**Equus caballus SRA1 (Steroid receptor RNA activator 1)**

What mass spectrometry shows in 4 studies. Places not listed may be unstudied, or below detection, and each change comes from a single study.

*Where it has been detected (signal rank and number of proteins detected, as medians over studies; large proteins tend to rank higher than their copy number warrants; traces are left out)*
myofibroblasts [rank 980 of 3200 (1 study)]
right atrium [rank 1900 of 3900 (2 studies, 1700 to 2200)]
left ventricle [rank 1900 of 3600 (2 studies, 1500 to 2400)]
left atrium [rank 1800 of 3100 (3 studies, 1700 to 2200)]
right ventricle [rank 2300 of 4600 (1 study)]